## Protein content of isolated mouse kidney glomeruli (wild type, control IgG) (rows 1–243 of 8766)

Glomeruli, the kidney's filtering units, were isolated from wild-type mice that had been injected with non-specific control IgG. These animals serve as the healthy baseline in a passive-transfer model of membranous nephropathy. Glomeruli contain podocytes, endothelial and mesangial cells, together with a specialized basement membrane.

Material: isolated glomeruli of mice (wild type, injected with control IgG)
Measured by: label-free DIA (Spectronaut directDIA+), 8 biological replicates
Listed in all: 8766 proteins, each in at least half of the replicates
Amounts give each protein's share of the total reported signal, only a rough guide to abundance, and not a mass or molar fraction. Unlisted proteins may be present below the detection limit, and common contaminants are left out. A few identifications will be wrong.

| rank | gene | protein id | protein name | amount (ppm) |
| --- | --- | --- | --- | --- |
| 1 | Acta2 | P62737 | Actin, aortic smooth muscle | 48000 |
| 2 | Actb | P60710 | Actin, cytoplasmic 1 | 38000 |
| 3 | H3c2 | P84228 | Histone H3.2 | 32000 |
| 4 | H1-3 | P43277 | Histone H1.3 | 24000 |
| 5 | H2ac4/H2ac6/H2ac7/… | C0HKE1 | Histone H2A type 1-B | 16000 |
| 6 | Actn1 | Q7TPR4 | Alpha-actinin-1 | 13000 |
| 7 | H1-0 | P10922 | Histone H1.0 | 12000 |
| 8 | Actbl2 | Q8BFZ3 | Beta-actin-like protein 2 | 12000 |
| 9 | Rdx | P26043 | Radixin | 10000 |
| 10 | Ehd3 | Q9QXY6 | EH domain-containing protein 3 | 10000 |
| 11 | H1-4 | P43274 | Histone H1.4 | 9600 |
| 12 | H2bc9/H2bc4 | Q64478 | Histone H2B type 1-H | 9200 |
| 13 | Vim | P20152 | Vimentin | 8400 |
| 14 | H4c1 | P62806 | Histone H4 | 8300 |
| 15 | Alb | P07724 | Albumin | 8200 |
| 16 | Vcl | Q64727 | Vinculin | 6800 |
| 17 | Nid1 | P10493 | Nidogen-1 | 6100 |
| 18 | Dpp4 | P28843 | Dipeptidyl peptidase 4 | 6000 |
| 19 | Atp5f1a | Q03265 | ATP synthase F(1) complex subunit alpha, mitochondrial | 5700 |
| 20 | Actn4 | P57780 | Alpha-actinin-4 | 5600 |
| 21 | Itgb1 | P09055 | Integrin beta-1 | 5400 |
| 22 | Tpm3 | P21107 | Tropomyosin alpha-3 chain | 5300 |
| 23 | Ppia | P17742 | Peptidyl-prolyl cis-trans isomerase A | 5200 |
| 24 | Tuba1b | P05213 | Tubulin alpha-1B chain | 4900 |
| 25 | Atp5f1b | P56480 | ATP synthase F(1) complex catalytic subunit beta, mitochondrial | 4900 |
| 26 | Slc25a5 | P51881 | ADP/ATP translocase 2 | 4800 |
| 27 | Myh9 | Q8VDD5 | Myosin-9 | 4800 |
| 28 | Lamb2 | Q61292 | Laminin subunit beta-2 | 4500 |
| 29 | Anxa2 | P07356 | Annexin A2 | 4300 |
| 30 | Eef1a1 | P10126 | Elongation factor 1-alpha 1 | 4200 |
| 31 | Hsp90ab1 | P11499 | Heat shock protein HSP 90-beta | 4100 |
| 32 | Myh10 | Q61879 | Myosin-10 | 3700 |
| 33 | Enpep | P16406 | Glutamyl aminopeptidase | 3700 |
| 34 | Lmna | P48678 | Prelamin-A/C | 3700 |
| 35 | Anxa5 | P48036 | Annexin A5 | 3700 |
| 36 | Myo1c | Q9WTI7 | Unconventional myosin-Ic | 3600 |
| 37 | Hspa1a | Q61696 | Heat shock 70 kDa protein 1A | 3500 |
| 38 | Lama5 | Q61001 | Laminin subunit alpha-5 | 3400 |
| 39 | Rap1a | P62835 | Ras-related protein Rap-1A | 3400 |
| 40 | H2az1/H2az2 | P0C0S6 | Histone H2A.Z | 3200 |
| 41 | Lamc1 | P02468 | Laminin subunit gamma-1 | 2900 |
| 42 | Sod1 | P08228 | Superoxide dismutase [Cu-Zn] | 2900 |
| 43 | Dpysl2 | O08553 | Dihydropyrimidinase-related protein 2 | 2900 |
| 44 | Fhl2 | O70433 | Four and a half LIM domains protein 2 | 2800 |
| 45 | Myl12b | Q3THE2 | Myosin regulatory light chain 12B | 2800 |
| 46 | Col4a4 | Q9QZR9 | Collagen alpha-4(IV) chain | 2800 |
| 47 | Prdx1 | P35700 | Peroxiredoxin-1 | 2800 |
| 48 | Flna | Q8BTM8 | Filamin-A | 2700 |
| 49 | Aldh2 | P47738 | Aldehyde dehydrogenase, mitochondrial | 2700 |
| 50 | Gapdh | P16858 | Glyceraldehyde-3-phosphate dehydrogenase | 2600 |
| 51 | Macroh2a1 | Q9QZQ8 | Core histone macro-H2A.1 | 2600 |
| 52 | Itga3 | Q62470 | Integrin alpha-3 | 2600 |
| 53 | Nt5e | Q61503 | 5'-nucleotidase | 2600 |
| 54 | Gsn | P13020 | Gelsolin | 2600 |
| 55 | Hspa8 | P63017 | Heat shock cognate 71 kDa protein | 2500 |
| 56 | Ywhag | P61982 | 14-3-3 protein gamma | 2500 |
| 57 | Msn | P26041 | Moesin | 2400 |
| 58 | Atp1a2 | Q6PIE5 | Sodium/potassium-transporting ATPase subunit alpha-2 | 2400 |
| 59 | Pkm | P52480 | Pyruvate kinase PKM | 2300 |
| 60 | Gnb1 | P62874 | Guanine nucleotide-binding protein G(I)/G(S)/G(T) subunit beta-1 | 2300 |
| 61 | Tubb4b | P68372 | Tubulin beta-4B chain | 2200 |
| 62 | Tinagl1 | Q99JR5 | Tubulointerstitial nephritis antigen-like | 2200 |
| 63 | Hspg2 | Q05793 | Basement membrane-specific heparan sulfate proteoglycan core protein | 2200 |
| 64 | Rps27a | P62983 | Ubiquitin-ribosomal protein eS31 fusion protein | 2200 |
| 65 | Podxl | Q9R0M4 | Podocalyxin | 2100 |
| 66 | Ldha | P06151 | L-lactate dehydrogenase A chain | 2100 |
| 67 | Pdia3 | P27773 | Protein disulfide-isomerase A3 | 2000 |
| 68 | Gimap4 | Q99JY3 | GTPase IMAP family member 4 | 2000 |
| 69 | Nphs2 | Q91X05 | Podocin | 2000 |
| 70 | Hnrnpa2b1 | O88569 | Heterogeneous nuclear ribonucleoproteins A2/B1 | 2000 |
| 71 | Pls3 | Q99K51 | Plastin-3 | 2000 |
| 72 | Calm1/Calm2/Calm3 | P0DP26 | Calmodulin-1 | 1900 |
| 73 | Col4a3 | Q9QZS0 | Collagen alpha-3(IV) chain | 1900 |
| 74 | Gna13 | P27601 | Guanine nucleotide-binding protein subunit alpha-13 | 1900 |
| 75 | Nherf2 | Q9JHL1 | Na(+)/H(+) exchange regulatory cofactor NHE-RF2 | 1800 |
| 76 | Atp1a1 | Q8VDN2 | Sodium/potassium-transporting ATPase subunit alpha-1 | 1800 |
| 77 | Tln1 | P26039 | Talin-1 | 1800 |
| 78 | Hsp90b1 | P08113 | Endoplasmin | 1700 |
| 79 | Arpc2 | Q9CVB6 | Actin-related protein 2/3 complex subunit 2 | 1700 |
| 80 | Mdh2 | P08249 | Malate dehydrogenase, mitochondrial | 1700 |
| 81 | Col4a5 | Q63ZW6 | Col4a5 protein | 1700 |
| 82 | Tagln2 | Q9WVA4 | Transgelin-2 | 1700 |
| 83 | Hnrnpk | P61979 | Heterogeneous nuclear ribonucleoprotein K | 1600 |
| 84 | Sptan1 | P16546 | Spectrin alpha chain, non-erythrocytic 1 | 1600 |
| 85 | Ywhaz | P63101 | 14-3-3 protein zeta/delta | 1600 |
| 86 | H1-5 | P43276 | Histone H1.5 | 1500 |
| 87 | Cltc | Q68FD5 | Clathrin heavy chain 1 | 1500 |
| 88 | Calr | P14211 | Calreticulin | 1500 |
| 89 | Eef2 | P58252 | Elongation factor 2 | 1500 |
| 90 | Mdh1 | P14152 | Malate dehydrogenase, cytoplasmic | 1500 |
| 91 | Gstm2 | P15626 | Glutathione S-transferase Mu 2 | 1500 |
| 92 | Sri | Q6P069 | Sorcin | 1500 |
| 93 | Psap | Q61207 | Prosaposin | 1500 |
| 94 | Vdac1 | Q60932 | Non-selective voltage-gated ion channel VDAC1 | 1400 |
| 95 | Rpl6 | P47911 | Large ribosomal subunit protein eL6 | 1400 |
| 96 | Cyp4b1 | Q64462 | Cytochrome P450 4B1 | 1400 |
| 97 | Fermt2 | Q8CIB5 | Fermitin family homolog 2 | 1400 |
| 98 | Flnc | Q8VHX6 | Filamin-C | 1400 |
| 99 | Rsu1 | Q01730 | Ras suppressor protein 1 | 1400 |
| 100 | H1-1 | P43275 | Histone H1.1 | 1400 |
| 101 | Myl6 | Q60605 | Myosin light polypeptide 6 | 1400 |
| 102 | Vdac2 | Q60930 | Non-selective voltage-gated ion channel VDAC2 | 1300 |
| 103 | Rps25 | P62852 | Small ribosomal subunit protein eS25 | 1300 |
| 104 | Cfl2 | P45591 | Cofilin-2 | 1300 |
| 105 | Hp1bp3 | Q3TEA8 | Heterochromatin protein 1-binding protein 3 | 1300 |
| 106 | Cap1 | P40124 | Adenylyl cyclase-associated protein 1 | 1300 |
| 107 | Col6a1 | Q04857 | Collagen alpha-1(VI) chain | 1300 |
| 108 | Hnrnpu | Q8VEK3 | Heterogeneous nuclear ribonucleoprotein U | 1300 |
| 109 | Rras2 | P62071 | Ras-related protein R-Ras2 | 1300 |
| 110 | Wdr1 | O88342 | WD repeat-containing protein 1 | 1300 |
| 111 | Rhoc | Q62159 | Rho-related GTP-binding protein RhoC | 1300 |
| 112 | Itga8 | A2ARA8 | Integrin alpha-8 | 1200 |
| 113 | Capza1 | P47753 | F-actin-capping protein subunit alpha-1 | 1200 |
| 114 | Icam2 | P35330 | Intercellular adhesion molecule 2 | 1200 |
| 115 | Capzb | P47757 | F-actin-capping protein subunit beta | 1200 |
| 116 | Aco2 | Q99KI0 | Aconitate hydratase, mitochondrial | 1200 |
| 117 | Rpl27a | P14115 | Large ribosomal subunit protein uL15 | 1200 |
| 118 | Akr1b1 | P45376 | Aldo-keto reductase family 1 member B1 | 1100 |
| 119 | Aldoa | P05064 | Fructose-bisphosphate aldolase A | 1100 |
| 120 | Arpc3 | Q9JM76 | Actin-related protein 2/3 complex subunit 3 | 1100 |
| 121 | Ran | P62827 | GTP-binding nuclear protein Ran | 1100 |
| 122 | Ywhae | P62259 | 14-3-3 protein epsilon | 1100 |
| 123 | Cs | Q9CZU6 | Citrate synthase, mitochondrial | 1100 |
| 124 | Ntn4 | Q9JI33 | Netrin-4 | 1100 |
| 125 | S100a10 | P08207 | Protein S100-A10 | 1100 |
| 126 | Ywhab | Q9CQV8 | 14-3-3 protein beta/alpha | 1100 |
| 127 | Capza2 | P47754 | F-actin-capping protein subunit alpha-2 | 1100 |
| 128 | Glud1 | P26443 | Glutamate dehydrogenase 1, mitochondrial | 1100 |
| 129 | Rab11b | P46638 | Ras-related protein Rab-11B | 1100 |
| 130 | Bcam | Q9R069 | Basal cell adhesion molecule | 1100 |
| 131 | Ahcy | P50247 | Adenosylhomocysteinase | 1100 |
| 132 | Lmnb1 | P14733 | Lamin-B1 | 1100 |
| 133 | Atp5f1c | Q91VR2 | ATP synthase F(1) complex subunit gamma, mitochondrial | 1000 |
| 134 | Cald1 | E9QA15 | Caldesmon 1 | 1000 |
| 135 | Exoc3l2 | D3YUP5 | Exocyst complex component 3-like 2 | 1000 |
| 136 | Dgkh | D3YXJ0 | Diacylglycerol kinase eta | 1000 |
| 137 | Rpl18 | P35980 | Large ribosomal subunit protein eL18 | 1000 |
| 138 | Hnrnpa3 | Q8BG05 | Heterogeneous nuclear ribonucleoprotein A3 | 1000 |
| 139 | Rab7a | P51150 | Ras-related protein Rab-7a | 1000 |
| 140 | Got2 | P05202 | Aspartate aminotransferase, mitochondrial | 1000 |
| 141 | Clic1 | Q9Z1Q5 | Chloride intracellular channel protein 1 | 1000 |
| 142 | Mylk | Q6PDN3 | Myosin light chain kinase, smooth muscle | 990 |
| 143 | Rps18 | P62270 | Small ribosomal subunit protein uS13 | 990 |
| 144 | H2-L | P01897 | H-2 class I histocompatibility antigen, L-D alpha chain | 950 |
| 145 | Col6a2 | Q02788 | Collagen alpha-2(VI) chain | 950 |
| 146 | Tpm4 | Q6IRU2 | Tropomyosin alpha-4 chain | 950 |
| 147 | Idh1 | O88844 | Isocitrate dehydrogenase [NADP] cytoplasmic | 950 |
| 148 | Gnai2 | P08752 | Guanine nucleotide-binding protein G(i) subunit alpha-2 | 950 |
| 149 | Gstm1 | P10649 | Glutathione S-transferase Mu 1 | 940 |
| 150 | Eftud2 | O08810 | 116 kDa U5 small nuclear ribonucleoprotein component | 940 |
| 151 | Arpc5 | Q9CPW4 | Actin-related protein 2/3 complex subunit 5 | 930 |
| 152 | Lamb1 | P02469 | Laminin subunit beta-1 | 930 |
| 153 | Hspd1 | P63038 | 60 kDa heat shock protein, mitochondrial | 930 |
| 154 | Tkt | P40142 | Transketolase | 920 |
| 155 | Rab5a | Q9CQD1 | Ras-related protein Rab-5A | 910 |
| 156 | Sptbn1 | Q62261 | Spectrin beta chain, non-erythrocytic 1 | 910 |
| 157 | Myo1d | Q5SYD0 | Unconventional myosin-Id | 910 |
| 158 | Clic5 | Q8BXK9 | Chloride intracellular channel protein 5 | 910 |
| 159 | Rpl27 | P61358 | Large ribosomal subunit protein eL27 | 910 |
| 160 | Nphs1 | Q9QZS7 | Nephrin | 900 |
| 161 | Rps9 | Q6ZWN5 | Small ribosomal subunit protein uS4 | 900 |
| 162 | Agrn | A2ASQ1 | Agrin | 890 |
| 163 | Crip2 | Q9DCT8 | Cysteine-rich protein 2 | 890 |
| 164 | Actr3 | Q99JY9 | Actin-related protein 3 | 890 |
| 165 | Ncl | P09405 | Nucleolin | 890 |
| 166 | Cltb | Q6IRU5 | Clathrin light chain B | 890 |
| 167 | Rps16 | P14131 | Small ribosomal subunit protein uS9 | 870 |
| 168 | Rras | P10833 | Ras-related protein R-Ras | 870 |
| 169 | Rps3 | P62908 | Small ribosomal subunit protein uS3 | 870 |
| 170 | Sorbs2 | Q3UTJ2 | Sorbin and SH3 domain-containing protein 2 | 870 |
| 171 | Cotl1 | Q9CQI6 | Coactosin-like protein | 860 |
| 172 | Glo1 | Q9CPU0 | Lactoylglutathione lyase | 860 |
| 173 | Pdlim5 | Q8CI51 | PDZ and LIM domain protein 5 | 850 |
| 174 | Nras | P08556 | GTPase NRas | 850 |
| 175 | Nme2 | Q01768 | Nucleoside diphosphate kinase B | 850 |
| 176 | Rps20 | P60867 | Small ribosomal subunit protein uS10 | 840 |
| 177 | Myh14 | Q6URW6 | Myosin-14 | 840 |
| 178 | Hbb-b1 | P02088 | Hemoglobin subunit beta-1 | 840 |
| 179 | Tpm1 | P58771 | Tropomyosin alpha-1 chain | 830 |
| 180 | Dysf | Q9ESD7 | Dysferlin | 830 |
| 181 | Ehd4 | Q9EQP2 | EH domain-containing protein 4 | 830 |
| 182 | Ywhaq | P68254 | 14-3-3 protein theta | 830 |
| 183 | Idh2 | P54071 | Isocitrate dehydrogenase [NADP], mitochondrial | 820 |
| 184 | Aldh1a2 | Q62148 | Retinal dehydrogenase 2 | 820 |
| 185 | Tmod3 | Q9JHJ0 | Tropomodulin-3 | 820 |
| 186 | Anp32a | O35381 | Acidic leucine-rich nuclear phosphoprotein 32 family member A | 810 |
| 187 | Rpl7 | P14148 | Large ribosomal subunit protein uL30 | 810 |
| 188 | Hadh | Q61425 | Hydroxyacyl-coenzyme A dehydrogenase, mitochondrial | 810 |
| 189 | Plpp3 | Q99JY8 | Phospholipid phosphatase 3 | 810 |
| 190 | Col4a2 | P08122 | Collagen alpha-2(IV) chain | 810 |
| 191 | Ilk | O55222 | Scaffold protein ILK | 800 |
| 192 | Aldh6a1 | Q9EQ20 | Methylmalonate-semialdehyde/malonate-semialdehyde dehydrogenase [acylating], mitochondrial | 800 |
| 193 | Acat1 | Q8QZT1 | Acetyl-CoA acetyltransferase, mitochondrial | 790 |
| 194 | Tns2 | Q8CGB6 | Tensin-2 | 780 |
| 195 | Slc25a4 | P48962 | ADP/ATP translocase 1 | 780 |
| 196 | Ezr | P26040 | Ezrin | 780 |
| 197 | Rac1 | P63001 | Ras-related C3 botulinum toxin substrate 1 | 780 |
| 198 | Mtco2 | P00405 | Cytochrome c oxidase subunit 2 | 770 |
| 199 | Rab1a | P62821 | Ras-related protein Rab-1A | 770 |
| 200 | Uqcrc1 | Q9CZ13 | Cytochrome b-c1 complex subunit 1, mitochondrial | 760 |
| 201 | Park7 | Q99LX0 | Parkinson disease protein 7 homolog | 760 |
| 202 | Pfn1 | P62962 | Profilin-1 | 750 |
| 203 | Etfb | Q9DCW4 | Electron transfer flavoprotein subunit beta | 750 |
| 204 | Tjp1 | P39447 | Tight junction protein 1 | 740 |
| 205 | Plscr1 | Q9JJ00 | Phospholipid scramblase 1 | 740 |
| 206 | Lasp1 | Q61792 | LIM and SH3 domain protein 1 | 730 |
| 207 | Prdx2 | Q61171 | Peroxiredoxin-2 | 730 |
| 208 | Synpo | Q8CC35 | Synaptopodin | 720 |
| 209 | Gna11 | P21278 | Guanine nucleotide-binding protein subunit alpha-11 | 720 |
| 210 | Tns1 | E9Q0S6 | Tensin-1 | 720 |
| 211 | Plec | Q9QXS1 | Plectin | 720 |
| 212 | Cavin2 | Q63918 | Caveolae-associated protein 2 | 710 |
| 213 | Col6a3 | E9PWQ3 | Collagen, type VI, alpha 3 | 710 |
| 214 | Tpi1 | P17751 | Triosephosphate isomerase | 710 |
| 215 | Rpl13 | P47963 | Large ribosomal subunit protein eL13 | 710 |
| 216 | Lims1 | Q99JW4 | LIM and senescent cell antigen-like-containing domain protein 1 | 710 |
| 217 | Npnt | Q91V88 | Nephronectin | 710 |
| 218 | Arpc4 | P59999 | Actin-related protein 2/3 complex subunit 4 | 700 |
| 219 | Pabpc1 | P29341 | Polyadenylate-binding protein 1 | 700 |
| 220 | Ass1 | P16460 | Argininosuccinate synthase | 700 |
| 221 | Hadhb | Q99JY0 | Trifunctional enzyme subunit beta, mitochondrial | 700 |
| 222 | Myof | Q69ZN7 | Myoferlin | 690 |
| 223 | Gpi | P06745 | Glucose-6-phosphate isomerase | 690 |
| 224 | Cox4i1 | P19783 | Cytochrome c oxidase subunit 4 isoform 1, mitochondrial | 690 |
| 225 | Fabp4 | P04117 | Fatty acid-binding protein, adipocyte | 690 |
| 226 | Srsf1 | Q6PDM2 | Serine/arginine-rich splicing factor 1 | 690 |
| 227 | Alad | P10518 | Delta-aminolevulinic acid dehydratase | 680 |
| 228 | Des | P31001 | Desmin | 680 |
| 229 | Ddx17 | Q501J6 | Probable ATP-dependent RNA helicase DDX17 | 680 |
| 230 | C4b | P01029 | Complement C4-B | 680 |
| 231 | Acsm2 | Q8K0L3 | Acyl-coenzyme A synthetase ACSM2, mitochondrial | 680 |
| 232 | Hspb1 | P14602 | Heat shock protein beta-1 | 680 |
| 233 | Nes | Q6P5H2 | Nestin | 680 |
| 234 | Mfge8 | P21956 | Lactadherin | 680 |
| 235 | Safb2 | Q80YR5 | Scaffold attachment factor B2 | 670 |
| 236 | Ighm | P01872 | Immunoglobulin heavy constant mu | 670 |
| 237 | Flnb | Q80X90 | Filamin-B | 670 |
| 238 | Ftl1 | P29391 | Ferritin light chain 1 | 660 |
| 239 | Atp1b3 | P97370 | Sodium/potassium-transporting ATPase subunit beta-3 | 660 |
| 240 | P4hb | P09103 | Protein disulfide-isomerase | 660 |
| 241 | Hba | P01942 | Hemoglobin subunit alpha | 650 |
| 242 | Rps4x | P62702 | Small ribosomal subunit protein eS4 | 650 |
| 243 | H2-K1 | P01901 | H-2 class I histocompatibility antigen, K-B alpha chain | 650 |

The glomerular basement membrane is well represented by laminin alpha-5, beta-2 and gamma-1, nidogen-1 and collagen IV alpha-4. Ehd3, a glomerular endothelial protein, and the podocyte aminopeptidase Enpep also rank high. Albumin comes from plasma and primary filtrate held in the capillary tufts.